Bacillus subtilis Tryptophan synthase beta chain (trpB)

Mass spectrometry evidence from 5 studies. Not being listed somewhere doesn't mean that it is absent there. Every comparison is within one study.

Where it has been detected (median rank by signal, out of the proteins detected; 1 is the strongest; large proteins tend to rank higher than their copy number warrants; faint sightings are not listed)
- pellicle biofilm [rank 240 of 2500 (1 study)]
- cultured cells [rank 620 of 1200 (2 studies, 160 to 1100)]
- spores [rank 850 of 1800 (1 study)]

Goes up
- 75 g/L surfactin (10 min) vs untreated, in Bacillus subtilis strain 168 (KM0) cells grown in mineral salt medium: 2.5-fold (n=3)
- transition phase vs late exponential phase, ymcA deletion, in Bacillus subtilis 168 cells grown in LB: 17-fold (n=4)
- ymcA deletion vs (p)ppGpp0 parent, late exponential phase, in Bacillus subtilis 168 cells grown in LB: quantified only in ppGpp0 ΔymcA late exp. (n=4)

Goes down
- 20 h vs 8 h of biofilm growth, in pellicle biofilm of Bacillus subtilis NCIB 3610: 1.8-fold (n=3)
- 32 h vs 8 h of biofilm growth, in pellicle biofilm of Bacillus subtilis NCIB 3610: 1.9-fold (n=3)